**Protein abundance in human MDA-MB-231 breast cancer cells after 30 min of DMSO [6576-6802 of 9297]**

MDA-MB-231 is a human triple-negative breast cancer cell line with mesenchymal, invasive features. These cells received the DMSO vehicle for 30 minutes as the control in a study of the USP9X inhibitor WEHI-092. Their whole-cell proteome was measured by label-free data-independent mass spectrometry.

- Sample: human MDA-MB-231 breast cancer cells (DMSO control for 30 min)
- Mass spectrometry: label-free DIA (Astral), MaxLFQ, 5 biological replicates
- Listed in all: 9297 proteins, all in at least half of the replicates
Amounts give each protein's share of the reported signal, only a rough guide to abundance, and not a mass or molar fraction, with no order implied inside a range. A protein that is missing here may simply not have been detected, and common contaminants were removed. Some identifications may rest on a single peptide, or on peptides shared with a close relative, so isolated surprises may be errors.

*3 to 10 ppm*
- ABCC3 ATP-binding cassette sub-family C member 3
- ABHD14A Protein ABHD14A
- ADAT3 Probable inactive tRNA-specific adenosine deaminase-like protein 3
- AGA N(4)-(beta-N-acetylglucosaminyl)-L-asparaginase
- AIRIM AFG2-interacting ribosome maturation factor
- AKIRIN2 Akirin-2
- AKR1C2 Aldo-keto reductase family 1 member C2
- ALAS1 5-aminolevulinate synthase, non-specific, mitochondrial
- AMD1 S-adenosylmethionine decarboxylase proenzyme
- ANKRD1 Ankyrin repeat domain-containing protein 1
- AP4M1 AP-4 complex subunit mu-1
- APH1A Gamma-secretase subunit APH-1A
- ARL4C ADP-ribosylation factor-like protein 4C
- ARL5B ADP-ribosylation factor-like protein 5B
- ARNT Aryl hydrocarbon receptor nuclear translocator
- ARNT2 Aryl hydrocarbon receptor nuclear translocator 2
- ASB1 Ankyrin repeat and SOCS box protein 1
- ASB9 Ankyrin repeat and SOCS box protein 9
- ATF2 Cyclic AMP-dependent transcription factor ATF-2
- ATRIP ATR-interacting protein
- B4GALT3 Beta-1,4-galactosyltransferase 3
- B4GAT1 Beta-1,4-glucuronyltransferase 1
- BANP Protein BANP
- BBS7 BBSome complex member BBS7
- BRF1 Transcription factor IIIB 90 kDa subunit
- BTBD9 BTB/POZ domain-containing protein 9
- C18orf21 UPF0711 protein C18orf21
- C9orf62 Putative uncharacterized protein C9orf62
- CABLES1 CDK5 and ABL1 enzyme substrate 1
- CARD10 Caspase recruitment domain-containing protein 10
- CBX4 E3 SUMO-protein ligase CBX4
- CCDC102A Coiled-coil domain-containing protein 102A
- CCDC167 Coiled-coil domain-containing protein 167
- CCDC82 Coiled-coil domain-containing protein 82
- CD14 Monocyte differentiation antigen CD14
- CDC37L1 Hsp90 co-chaperone Cdc37-like 1
- CENPX Centromere protein X
- CEP192 Centrosomal protein of 192 kDa
- CHEK2 Serine/threonine-protein kinase Chk2
- CHML Rab proteins geranylgeranyltransferase component A 2
- CLIC2 Chloride intracellular channel protein 2
- CLN5 Bis(monoacylglycero)phosphate synthase CLN5
- CLSTN1 Calsyntenin-1
- CNPY4 Protein canopy homolog 4
- CNTRL Centriolin
- COL1A2 Collagen alpha-2(I) chain
- COL3A1 Collagen alpha-1(III) chain
- COL6A2 Collagen alpha-2(VI) chain
- CORO1A Coronin-1A
- CPE Carboxypeptidase E
- CRTC1 CREB-regulated transcription coactivator 1
- CT83 Kita-kyushu lung cancer antigen 1
- DCAF10 DDB1- and CUL4-associated factor 10
- DCUN1D3 DCN1-like protein 3
- DDHD1 Phospholipase DDHD1
- DGKZ Diacylglycerol kinase zeta
- DHX33 ATP-dependent RNA helicase DHX33
- DHX35 Probable ATP-dependent RNA helicase DHX35
- DMXL2 DmX-like protein 2
- DNAJB2 DnaJ homolog subfamily B member 2
- DOCK2 Dedicator of cytokinesis protein 2
- DOK1 Docking protein 1
- DPH6 Diphthine--ammonia ligase
- DROSHA Ribonuclease 3
- DUS2 tRNA-dihydrouridine(20) synthase [NAD(P)+]-like
- DYNC2H1 Cytoplasmic dynein 2 heavy chain 1
- DYNC2I1 Cytoplasmic dynein 2 intermediate chain 1
- E2F4 Transcription factor E2F4
- EAPP E2F-associated phosphoprotein
- EDRF1 Erythroid differentiation-related factor 1
- EIF4ENIF1 Eukaryotic translation initiation factor 4E transporter
- ERO1B ERO1-like protein beta
- FAM210B Protein FAM210B, mitochondrial
- FAM3A Protein FAM3A
- FAM83H Protein FAM83H
- FBLIM1 Filamin-binding LIM protein 1
- FBXL12 F-box/LRR-repeat protein 12
- FBXO5 F-box only protein 5
- FBXW11 F-box/WD repeat-containing protein 11
- FEM1B Protein fem-1 homolog B
- FGFR1OP2 FGFR1 oncogene partner 2
- FGFRL1 Fibroblast growth factor receptor-like 1
- GATA6 Transcription factor GATA-6
- GCHFR GTP cyclohydrolase 1 feedback regulatory protein
- GLI2 Zinc finger protein GLI2
- GRK6 G protein-coupled receptor kinase 6
- GTF3C3 General transcription factor 3C polypeptide 3
- HAUS2 HAUS augmin-like complex subunit 2
- HMG20B SWI/SNF-related matrix-associated actin-dependent regulator of chromatin subfamily E member 1-related
- HMGN4 High mobility group nucleosome-binding domain-containing protein 4
- HSD3B7 3 beta-hydroxysteroid dehydrogenase type 7
- HYLS1 Centriolar and ciliogenesis-associated protein HYLS1
- IFI30 Gamma-interferon-inducible lysosomal thiol reductase
- IFT88 Intraflagellar transport protein 88 homolog
- IGSF8 Immunoglobulin superfamily member 8
- IKBKE Inhibitor of nuclear factor kappa-B kinase subunit epsilon
- IL10RB Interleukin-10 receptor subunit beta
- ING3 Inhibitor of growth protein 3
- INSR Insulin receptor
- ISG20 Interferon-stimulated gene 20 kDa protein
- KAT2A Histone acetyltransferase KAT2A
- KAT8 Histone acetyltransferase KAT8
- KATNAL1 Katanin p60 ATPase-containing subunit A-like 1
- KDM6A Lysine-specific demethylase 6A
- KLF16 Krueppel-like factor 16
- KLHL22 Kelch-like protein 22
- KLHL5 Kelch-like protein 5
- KMT2B Histone-lysine N-methyltransferase 2B
- L3HYPDH Trans-3-hydroxy-L-proline dehydratase
- LAPTM5 Lysosomal-associated transmembrane protein 5
- LONP2 Lon protease homolog 2, peroxisomal
- LRRC14 Leucine-rich repeat-containing protein 14
- MAGED1 Melanoma-associated antigen D1
- MAPK7 Mitogen-activated protein kinase 7
- MARF1 Meiosis regulator and mRNA stability factor 1
- METTL9 Protein-L-histidine N-pros-methyltransferase
- MGRN1 E3 ubiquitin-protein ligase MGRN1
- MICB MHC class I polypeptide-related sequence B
- MKNK1 MAP kinase-interacting serine/threonine-protein kinase 1
- MON1B Vacuolar fusion protein MON1 homolog B
- MTO1 5-taurinomethyluridine-[tRNA] synthase subunit MTO1, mitochondrial
- NFIX Nuclear factor 1 X-type
- NHS Actin remodeling regulator NHS
- NLRX1 NLR family member X1
- NRDE2 Nuclear exosome regulator NRDE2
- NUDT22 Uridine diphosphate glucose pyrophosphatase NUDT22
- OMA1 Metalloendopeptidase OMA1, mitochondrial
- ORC6 Origin recognition complex subunit 6
- PARP9 Protein mono-ADP-ribosyltransferase PARP9
- PBX2 Pre-B-cell leukemia transcription factor 2
- PDSS2 All trans-polyprenyl-diphosphate synthase PDSS2
- PET117 Protein PET117 homolog, mitochondrial
- PFKFB3 6-phosphofructo-2-kinase/fructose-2,6-bisphosphatase 3
- PHF1 PHD finger protein 1
- PI4K2B Phosphatidylinositol 4-kinase type 2-beta
- PIBF1 Progesterone-induced-blocking factor 1
- PIEZO1 Piezo-type mechanosensitive ion channel component 1
- PKMYT1 Membrane-associated tyrosine- and threonine-specific cdc2-inhibitory kinase
- PLCD3 1-phosphatidylinositol 4,5-bisphosphate phosphodiesterase delta-3
- PLEKHG3 Pleckstrin homology domain-containing family G member 3
- PLXNA2 Plexin-A2
- POMT1 Protein O-mannosyl-transferase 1
- PRDM10 PR domain zinc finger protein 10
- PRKAR1B cAMP-dependent protein kinase type I-beta regulatory subunit
- PTOV1 Prostate tumor-overexpressed gene 1 protein
- PTX3 Pentraxin-related protein PTX3
- PUS3 tRNA pseudouridine(38/39) synthase
- R3HCC1 R3H and coiled-coil domain-containing protein 1
- R3HDM1 R3H domain-containing protein 1
- RAB30 Ras-related protein Rab-30
- RALGAPA1 Ral GTPase-activating protein subunit alpha-1
- RAVER2 Ribonucleoprotein PTB-binding 2
- RFT1 Man(5)GlcNAc(2)-PP-dolichol translocation protein RFT1
- RFX5 DNA-binding protein RFX5
- RHBDF1 Inactive rhomboid protein 1
- RMDN2 Regulator of microtubule dynamics protein 2
- RNF138 E3 ubiquitin-protein ligase RNF138
- RNPC3 RNA-binding region-containing protein 3
- RSPRY1 RING finger and SPRY domain-containing protein 1
- RXRA Retinoic acid receptor RXR-alpha
- SAA1 Serum amyloid A-1 protein
- SAMD1 Sterile alpha motif domain-containing protein 1
- SBF2 Myotubularin-related protein 13
- SCYL3 Protein-associating with the carboxyl-terminal domain of ezrin
- SEMA4D Semaphorin-4D
- SGCE Epsilon-sarcoglycan
- SH3PXD2A SH3 and PX domain-containing protein 2A
- SH3RF1 E3 ubiquitin-protein ligase SH3RF1
- SHFL Shiftless antiviral inhibitor of ribosomal frameshifting protein
- SHROOM2 Protein Shroom2
- SLC15A4 Solute carrier family 15 member 4
- SLC22A5 Organic cation/carnitine transporter 2
- SLC26A2 Sulfate transporter
- SLC36A4 Neutral amino acid uniporter 4
- SLC39A11 Zinc transporter ZIP11
- SMARCD3 SWI/SNF-related matrix-associated actin-dependent regulator of chromatin subfamily D member 3
- SMG6 Telomerase-binding protein EST1A
- SMYD4 Protein-lysine N-methyltransferase SMYD4
- SORBS1 Sorbin and SH3 domain-containing protein 1
- SOX13 Transcription factor SOX-13
- SPA17 Sperm surface protein Sp17
- SPINT1 Kunitz-type protease inhibitor 1
- SPTLC3 Serine palmitoyltransferase 3
- SSBP3 Single-stranded DNA-binding protein 3
- ST3GAL1 CMP-N-acetylneuraminate-beta-galactosamide-alpha-2,3-sialyltransferase 1
- ST3GAL4 CMP-N-acetylneuraminate-beta-galactosamide-alpha-2,3-sialyltransferase 4
- ST3GAL6 Type 2 lactosamine alpha-2,3-sialyltransferase
- STAT5A Signal transducer and activator of transcription 5A
- SUV39H2 Histone-lysine N-methyltransferase SUV39H2
- TADA1 Transcriptional adapter 1
- TAF5L TAF5-like RNA polymerase II p300/CBP-associated factor-associated factor 65 kDa subunit 5L
- TAF6L TAF6-like RNA polymerase II p300/CBP-associated factor-associated factor 65 kDa subunit 6L
- TBC1D20 TBC1 domain family member 20
- TBC1D7 TBC1 domain family member 7
- TCF12 Transcription factor 12
- TEX30 Testis-expressed protein 30
- TICAM1 TIR domain-containing adapter molecule 1
- TIMM22 Mitochondrial import inner membrane translocase subunit Tim22
- TLK2 Serine/threonine-protein kinase tousled-like 2
- TMCO3 Transmembrane and coiled-coil domain-containing protein 3
- TMEM167B Protein kish-B
- TMEM35B Transmembrane protein 35B
- TMEM53 Transmembrane protein 53
- TNRC18 Trinucleotide repeat-containing gene 18 protein
- TPK1 Thiamine pyrophosphokinase 1
- TRAF5 TNF receptor-associated factor 5
- TRAPPC9 Trafficking protein particle complex subunit 9
- TRPC4AP Short transient receptor potential channel 4-associated protein
- TRPM7 Transient receptor potential cation channel subfamily M member 7
- TRUB2 Pseudouridylate synthase TRUB2, mitochondrial
- TSR3 18S rRNA aminocarboxypropyltransferase
- TTC7A Tetratricopeptide repeat protein 7A
- TUBE1 Tubulin epsilon chain
- TUT1 Speckle targeted PIP5K1A-regulated poly(A) polymerase
- TYW5 tRNA wybutosine-synthesizing protein 5
- UBL3 Ubiquitin-like protein 3
- UMAD1 UBAP1-MVB12-associated (UMA)-domain containing protein 1
- USP20 Ubiquitin carboxyl-terminal hydrolase 20
- USP33 Ubiquitin carboxyl-terminal hydrolase 33
- UTP23 rRNA-processing protein UTP23 homolog
- WDR19 WD repeat-containing protein 19
- WIPI1 WD repeat domain phosphoinositide-interacting protein 1
- WWOX WW domain-containing oxidoreductase
- WWTR1 WW domain-containing transcription regulator protein 1
- ZBTB11 Zinc finger and BTB domain-containing protein 11
- ZKSCAN8 Zinc finger protein with KRAB and SCAN domains 8
- ZNF217 Zinc finger protein 217